## JPT2 – Jupiter microtubule associated homolog 2, Homo sapiens (entries 1 to 229 of 916)

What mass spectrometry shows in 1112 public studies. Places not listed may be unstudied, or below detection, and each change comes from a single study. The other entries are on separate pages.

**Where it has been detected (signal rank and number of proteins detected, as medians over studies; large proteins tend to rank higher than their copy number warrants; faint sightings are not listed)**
- HEK293A cells: rank 150 of 4400 (1 study)
- mammary xenograft tumor (Homo sapiens with Mus musculus): rank 230 of 8100 (1 study)
- NT2 cells: rank 210 of 6100 (2 studies, 84 to 340)
- telencephalic organoids: rank 300 of 5900 (1 study)
- JHOC-5 cells: rank 340 of 6900 (2 studies, 230 to 450)
- LPS141 cells: rank 340 of 6600 (1 study)
- QBI-293 cells: rank 360 of 7000 (1 study)
- RMG-1 cells: rank 240 of 2500 (1 study)
- HGEK-16 gingival keratinocytes (Homo sapiens with Aggregatibacter aphrophilus with Aggregatibacter actinomycetemcomitans): rank 280 of 3300 (1 study)
- MD55A3 cells: rank 440 of 7700 (1 study)
- Merkel cell carcinoma xenograft tumor (Homo sapiens with Mus musculus): rank 550 of 11000 (1 study)
- BeWo b30 cells: rank 340 of 4000 (1 study)
- T24 cells: rank 420 of 5700 (3 studies, 97 to 3100)
- SK-OV-3 cells: rank 320 of 3400 (6 studies, 24 to 1500)
- HUVEC-CS cells: rank 430 of 5900 (1 study)
- HGEK-16 gingival keratinocytes (Homo sapiens with Aggregatibacter aphrophilus): rank 320 of 3300 (1 study)
- HGEK-16 gingival keratinocytes: rank 330 of 3100 (1 study)
- neural progenitor cells: rank 460 of 5700 (5 studies, 380 to 900)
- A2780 cells: rank 470 of 6100 (4 studies, 360 to 540)
- bronchial epithelial cells (Homo sapiens with Severe acute respiratory syndrome coronavirus 2): rank 440 of 5400 (1 study)
- luminal progenitor cells: rank 480 of 5800 (1 study)
- trophectoderm-like cells: rank 590 of 8600 (1 study)
- bronchial epithelial cells (Homo sapiens with Severe acute respiratory syndrome-related coronavirus): rank 470 of 5400 (1 study)
- neural stem cell spheroids: rank 330 of 2600 (1 study)
- HGEK-16 gingival keratinocytes (Homo sapiens with Aggregatibacter actinomycetemcomitans): rank 370 of 3300 (1 study)
- SEM cells: rank 600 of 8100 (1 study)
- Flp-In T-REx 293 cells: rank 620 of 8300 (1 study)
- IGROV1 cells: rank 490 of 5200 (1 study)
- H292 cells: rank 280 of 1700 (1 study)
- tumor: rank 550 of 6200 (1 study)
- chorionic villus: rank 190 of 680 (1 study)
- A549-ACE2 cells (Homo sapiens with Severe acute respiratory syndrome-related coronavirus): rank 540 of 5700 (1 study)
- Panc-1 cells: rank 540 of 5600 (8 studies, middle half 470 to 640)
- ABC-1 cells: rank 420 of 3300 (1 study)
- MCF7 and T47D cells: rank 650 of 7400 (1 study)
- neural stem cells: rank 690 of 8400 (2 studies, 440 to 940)
- dermal microvascular endothelial cells: rank 620 of 6700 (2 studies, 510 to 730)
- mobilized peripheral blood CD34+ cells: rank 690 of 8300 (1 study)
- OPM-2 cells: rank 690 of 8100 (1 study)
- aortic smooth muscle cells: rank 550 of 5300 (1 study)
- KURAMOCHI cells: rank 570 of 5100 (1 study)
- NCI-H292 cells: rank 360 of 2000 (1 study)
- HT-29 cells: rank 700 of 7500 (5 studies, 630 to 3000)
- BT-474 cells: rank 640 of 6100 (3 studies, 570 to 2000)
- germinal vesicle oocytes: rank 640 of 6000 (1 study)
- bronchial epithelial cells: rank 500 of 3700 (3 studies, 430 to 1900)
- iPSC-derived cardiomyocyte differentiation culture: rank 550 of 4400 (1 study)
- Flp-In 293 cells: rank 730 of 7700 (1 study)
- SKOV3-IP1 cells: rank 660 of 6300 (1 study)
- HAP1 cells: rank 700 of 7000 (12 studies, middle half 610 to 1500)
- astrocytes: rank 530 of 4000 (3 studies, 370 to 3400)
- EA.hy926 cells: rank 750 of 7900 (2 studies, 710 to 780)
- NT2-D1 cells: rank 590 of 4800 (1 study)
- prostate cancer organoids: rank 710 of 7100 (1 study)
- hESC-derived organoids: rank 720 of 7200 (1 study)
- double-positive cells: rank 660 of 5800 (1 study)
- OVCAR-3 cells: rank 760 of 7300 (3 studies, 450 to 3800)
- T-REx-293 cells: rank 750 of 7100 (2 studies, 570 to 930)
- leukemic stem/progenitor cells: rank 790 of 7800 (1 study)
- HEK293 Flp-In cells: rank 820 of 8400 (1 study)
- pluripotent stem cells: rank 680 of 5600 (1 study)
- cholangiocytes: rank 790 of 7500 (1 study)
- SU-DIPGXIII cells: rank 470 of 2600 (1 study)
- PANC-1 and stellate cell co-culture: rank 430 of 2200 (1 study)
- AC16 cells: rank 740 of 6500 (2 studies, 680 to 800)
- epidermis of skin equivalent: rank 560 of 3700 (1 study)
- MCF7-TR cells: rank 330 of 1300 (1 study)
- H1299 cells: rank 800 of 7300 (3 studies, 510 to 1700)
- VCaP cells: rank 750 of 6300 (2 studies, 320 to 1200)
- A1847 cells: rank 630 of 4400 (1 study)
- RPTEC/TERT1 cells: rank 550 of 3300 (2 studies, 380 to 720)
- melanoma tumor: rank 500 of 2700 (1 study)
- trophoblast stem cells: rank 700 of 5200 (2 studies, 640 to 760)
- AGS cells: rank 700 of 5300 (3 studies, 580 to 860)
- A549 cells (Homo sapiens with Simian adenovirus Y25 with Severe acute respiratory syndrome coronavirus 2): rank 770 of 6400 (1 study)
- lymphoma cell lines: rank 930 of 9100 (1 study)
- EBC-1 cells: rank 690 of 5000 (2 studies, 590 to 790)
- bronchoalveolar lavage fluid: rank 380 of 1400 (2 studies, 290 to 460)
- VL-17A cells: rank 780 of 6100 (1 study)
- RCC4 cells: rank 800 of 6300 (1 study)
- iPSC-derived midbrain progenitor cells: rank 820 of 6700 (1 study)
- hematopoietic stem cells: rank 600 of 3500 (1 study)
- SK-N-BE(2)-C cells: rank 700 of 4700 (1 study)
- iPSC-derived dopaminergic neurons: rank 960 of 8800 (1 study)
- H9 embryonic stem cells: rank 700 of 4600 (1 study)
- colon organoids: rank 720 of 4800 (2 studies, 610 to 840)
- K029A cells: rank 850 of 6600 (1 study)
- SK-BR-3 cells: rank 800 of 5600 (3 studies, 170 to 1700)
- ACHN cells: rank 630 of 3400 (1 study)
- K562 cells: rank 840 of 6200 (19 studies, middle half 750 to 1400)
- prostate cancer cells: rank 900 of 7100 (3 studies, 460 to 3600)
- SNU-387 cells: rank 870 of 6300 (2 studies, 520 to 1200)
- NIH:OVCAR-3 cells: rank 770 of 4900 (1 study)
- intestine: rank 510 of 2200 (1 study)
- HEK293 cells: rank 850 of 5700 (46 studies, middle half 700 to 1600)
- neurons: rank 850 of 5800 (1 study)
- breast tumor: rank 730 of 4100 (7 studies, 360 to 1900)
- ovarian clear cell carcinoma cells: rank 900 of 6100 (1 study)
- BJ-5ta cells: rank 930 of 6400 (1 study)
- Caki-2 cells: rank 530 of 2100 (2 studies, 400 to 650)
- Huh7 cells: rank 990 of 7200 (11 studies, middle half 690 to 2200)
- LUHMES cells: rank 800 of 4700 (2 studies, 740 to 860)
- MCF7 cells: rank 790 of 4600 (33 studies, middle half 640 to 1000)
- colon cancer cells: rank 920 of 6100 (1 study)
- SK-MEL-2 cells: rank 960 of 6600 (1 study)
- induced pluripotent stem cells: rank 990 of 7000 (20 studies, middle half 570 to 1500)
- small airway: rank 620 of 2600 (1 study)
- ACH-3P cells: rank 610 of 2600 (1 study)
- ChiPS4 cells: rank 750 of 3900 (1 study)
- HEK293T cells (Homo sapiens with Severe acute respiratory syndrome coronavirus 2): rank 890 of 5200 (1 study)
- 786-O cells: rank 490 of 1600 (3 studies, 340 to 530)
- podocytes: rank 630 of 2700 (2 studies, 440 to 830)
- U2OS cells: rank 990 of 6500 (14 studies, middle half 870 to 1200)
- A375R cells: rank 930 of 5600 (1 study)
- intrahepatic cholangiocarcinoma cell lines: rank 640 of 2700 (1 study)
- HEK293T cells: rank 900 of 5200 (43 studies, middle half 530 to 1200)
- HaCaT cells: rank 780 of 3900 (7 studies, 380 to 1700)
- colorectal adenoma: rank 900 of 5200 (2 studies, 530 to 1300)
- nasal epithelium ALI culture: rank 820 of 4300 (1 study)
- HPDE cells: rank 630 of 2500 (1 study)
- Huh7 cells (Homo sapiens with Poliovirus): rank 530 of 1800 (1 study)
- endothelial colony forming cells: rank 1200 of 8300 (1 study)
- A549 cells: rank 1000 of 6200 (28 studies, middle half 780 to 1300)
- honeycomb cyst airway: rank 760 of 3500 (1 study)
- ERα-CALUX cells: rank 880 of 4700 (1 study)
- 2-cell embryo: rank 1000 of 6100 (1 study)
- kidney organoids: rank 760 of 3500 (1 study)
- kidney endothelial cells: rank 1200 of 8500 (1 study)
- iPSC-derived myoblasts: rank 990 of 5700 (1 study)
- PL45 cells: rank 650 of 2500 (1 study)
- HEL cells: rank 980 of 5500 (1 study)
- frontal lobe: rank 720 of 3000 (1 study)
- MFM223 and MDA-MB-231 cells: rank 1100 of 6900 (1 study)
- LP-1 cells: rank 1200 of 8100 (1 study)
- SK-N-BE(2) cells: rank 1100 of 6600 (2 studies, 730 to 1400)
- HMC3 cells: rank 1200 of 8100 (2 studies, 760 to 1700)
- OVCAR-8 cells: rank 1100 of 6000 (3 studies, 700 to 1200)
- 293T cells (Homo sapiens with Severe acute respiratory syndrome coronavirus 2): rank 1200 of 7600 (1 study)
- nasal epithelium ALI culture (Homo sapiens with Severe acute respiratory syndrome coronavirus 2): rank 900 of 4300 (1 study)
- hCMEC/D3 cells: rank 1000 of 5500 (2 studies, 290 to 1700)
- skin organoid epidermis: rank 1200 of 7100 (1 study)
- bronchoalveolar lavage fluid (Homo sapiens with Severe acute respiratory syndrome coronavirus 2): rank 370 of 720 (1 study)
- iPSC-derived midbrain dopaminergic neurons: rank 1100 of 6800 (2 studies, 740 to 1500)
- brain endothelial cells: rank 1300 of 8500 (1 study)
- umbilical vein endothelial cells: rank 900 of 4100 (6 studies, 830 to 2500)
- renal proximal tubular epithelial cells (Homo sapiens with BK polyomavirus): rank 1200 of 7500 (1 study)
- WPMY-1 cells: rank 780 of 3100 (1 study)
- hTERT RPE-1 cells: rank 1200 of 7100 (3 studies, 710 to 1800)
- renal proximal tubular epithelial cells: rank 1200 of 7500 (1 study)
- brain organoids (Homo sapiens with Oropouche virus): rank 1000 of 5200 (1 study)
- NB1 cells: rank 1300 of 8300 (2 studies, 640 to 2000)
- oocytes: rank 620 of 1900 (1 study)
- lung endothelial cells: rank 1300 of 8500 (1 study)
- Caki-1 cells: rank 760 of 2800 (2 studies)
- brain microvascular endothelial cells: rank 1000 of 4900 (5 studies, 430 to 1200)
- ventricular zone: rank 730 of 2600 (1 study)
- NCI-H1650 cells: rank 830 of 3300 (1 study)
- oral squamous cell carcinoma tissue: rank 600 of 1700 (1 study)
- HBEC3-KT cells: rank 980 of 4600 (1 study)
- OV81.2 cells: rank 1200 of 7200 (1 study)
- embryonic stem cells: rank 1200 of 7100 (6 studies, 500 to 2200)
- HUVEC: rank 1200 of 6300 (6 studies, 780 to 1600)
- N/TERT keratinocytes: rank 1000 of 4700 (1 study)
- blastocyst: rank 1100 of 5800 (1 study)
- stem cell-derived islets: rank 1000 of 4700 (1 study)
- primary hepatocytes: rank 1100 of 5400 (2 studies)
- SW480 and SW620 cells: rank 900 of 3700 (1 study)
- liver endothelial cells: rank 1400 of 8400 (1 study)
- embryoid bodies: rank 1300 of 7200 (1 study)
- Calu-3 cells (Homo sapiens with Severe acute respiratory syndrome coronavirus 2): rank 1300 of 7400 (3 studies, 730 to 2000)
- BE(2)-C cells: rank 1100 of 5400 (2 studies, 750 to 1500)
- pancreatic cancer cell lines: rank 890 of 3500 (1 study)
- Caco-2 cells (Homo sapiens with Severe acute respiratory syndrome coronavirus 2): rank 1100 of 5100 (4 studies, 770 to 1500)
- cardiac endothelial cells: rank 1400 of 8400 (1 study)
- B-ALL cells: rank 640 of 1800 (1 study)
- meibomian gland carcinoma cells: rank 920 of 3800 (1 study)
- lentoid bodies: rank 1400 of 8700 (1 study)
- A431/CCKBR cells: rank 900 of 3500 (1 study)
- NCM460 cells: rank 560 of 1300 (1 study)
- WM-266-4 cells: rank 750 of 2500 (1 study)
- LS1034 cells: rank 1300 of 7900 (1 study)
- SH-SY5Y cells: rank 1300 of 7500 (12 studies, middle half 940 to 1700)
- HD-MB03 cells: rank 1000 of 4300 (2 studies, 940 to 1100)
- blood outgrowth endothelial cells: rank 1400 of 8300 (1 study)
- ES-2 cells: rank 1100 of 4800 (1 study)
- A-498 cells: rank 1100 of 5300 (2 studies, 860 to 1400)
- HepG2 cells: rank 1200 of 6000 (20 studies, middle half 800 to 2300)
- pluripotent stem cell-derived neurons: rank 980 of 4100 (1 study)
- LNCaP cells: rank 1200 of 6000 (7 studies, 370 to 3300)
- iPSC-derived neuronal cells: rank 1400 of 7600 (1 study)
- iPSC-derived cardiomyocytes: rank 1200 of 6000 (5 studies, 480 to 1800)
- ECRF24 cells: rank 900 of 3300 (1 study)
- NCI-H2030 cells: rank 1200 of 5600 (2 studies, 1100 to 1200)
- CD4+ T cells: rank 1400 of 7700 (3 studies, 1100 to 3200)
- T cells: rank 990 of 4000 (5 studies, 820 to 2200)
- SiHa cells (Homo sapiens with Human papillomavirus type 16): rank 980 of 3900 (1 study)
- dorsal subventricular zone: rank 440 of 770 (1 study)
- tumor interstitial fluid: rank 750 of 2200 (1 study)
- A549 cells (Homo sapiens with Severe acute respiratory syndrome coronavirus 2): rank 1000 of 4100 (4 studies, 650 to 1300)
- MDA-MB-231 cells: rank 1100 of 4700 (35 studies, middle half 880 to 1800)
- urothelial cells: rank 1400 of 7500 (1 study)
- Huh7 cells (Homo sapiens with Zika virus): rank 680 of 1800 (1 study)
- low-grade serous ovarian carcinoma cell lines: rank 1200 of 5500 (1 study)
- PNT1A cells: rank 1200 of 5300 (1 study)
- AsPC-1 cells: rank 1000 of 4000 (3 studies, 830 to 2000)
- lung adenocarcinoma cells: rank 1400 of 7100 (2 studies, 1200 to 1500)
- RD cells (Homo sapiens with Enterovirus A71): rank 820 of 2600 (1 study)
- HCT-15 cells: rank 1200 of 5900 (2 studies, 130 to 2300)
- SNU-C5 cells: rank 1400 of 8000 (1 study)
- MO3.13 cells: rank 670 of 1700 (3 studies, 630 to 1000)
- SNU-C5 cells (Homo sapiens with Escherichia coli): rank 1600 of 9100 (1 study)
- keratinocytes: rank 1000 of 4100 (6 studies, 880 to 3300)
- H226 cells: rank 910 of 3100 (1 study)
- T47D cells: rank 1000 of 4200 (8 studies, middle half 720 to 1700)
- HK-2 cells (Homo sapiens with Severe acute respiratory syndrome coronavirus 2): rank 1100 of 4300 (1 study)
- urothelial cells (Homo sapiens with BK polyomavirus): rank 1400 of 7500 (1 study)
- BxPC-3 cells: rank 790 of 2400 (1 study)
- HFFF2 cells (Homo sapiens with Human betaherpesvirus 5): rank 1400 of 6800 (1 study)
- CD34+ hematopoietic stem/progenitor cells: rank 1400 of 7000 (1 study)
- NCI-H23 cells: rank 1200 of 5400 (2 studies, 810 to 1600)
- UT-7 cells: rank 1300 of 5900 (1 study)
- SW480 cells: rank 1300 of 6700 (8 studies, middle half 1100 to 1600)
- induced neurons: rank 1300 of 5900 (5 studies, 940 to 1900)
- HFF-1 cells: rank 1200 of 5400 (3 studies, 910 to 1600)
- AC16 cells (Homo sapiens with Severe acute respiratory syndrome coronavirus 2): rank 1100 of 4400 (1 study)
- SD-1 cells: rank 1300 of 5700 (1 study)
- medial ganglionic eminence: rank 460 of 760 (1 study)
- Huh7 xenograft tumor (Homo sapiens with Mus musculus): rank 1100 of 4400 (1 study)
- U-87 MG cells: rank 1400 of 7400 (3 studies, 1300 to 4200)